tbc1d17, TBC1 domain family member 15 in Danio rerio

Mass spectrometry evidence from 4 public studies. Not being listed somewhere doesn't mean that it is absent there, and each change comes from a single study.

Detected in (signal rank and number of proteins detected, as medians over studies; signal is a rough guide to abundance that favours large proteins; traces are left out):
embryo	no. 1400 of 3800 (1 study)
PAC2 cells	no. 2800 of 6400 (1 study)
atrium	no. 3000 of 5300 (1 study)
ventricle	no. 3000 of 5000 (1 study)
larval trunk	no. 4200 of 6800 (1 study)